== Rattus norvegicus Pyrethroid hydrolase Ces2a (Ces2a) [Q8K3R0] ==

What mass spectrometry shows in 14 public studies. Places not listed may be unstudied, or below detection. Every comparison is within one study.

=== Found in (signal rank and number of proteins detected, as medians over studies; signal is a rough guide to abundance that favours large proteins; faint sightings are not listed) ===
primary hepatocytes	#300 of 2200 (1 study)
liver	#520 of 3400 (11 studies, middle half 420 to 850)
cardiomyocytes	#3800 of 5500 (1 study)

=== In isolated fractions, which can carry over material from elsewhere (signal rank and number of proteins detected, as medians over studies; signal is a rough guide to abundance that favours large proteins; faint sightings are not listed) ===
liver, microsomes	#960 of 5400 (1 study)

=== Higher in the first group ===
high-dose disulfiram vs control diet [liver of adult male Sprague-Dawley rats fed a standard diet]: 2.3x (n=8)

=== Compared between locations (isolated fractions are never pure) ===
brain vs liver [Rattus norvegicus]: quantified only in liver (n=3)
kidney vs liver [Rattus norvegicus]: 2.1x lower (n=3)
testis vs liver [Rattus norvegicus]: quantified only in liver (n=3)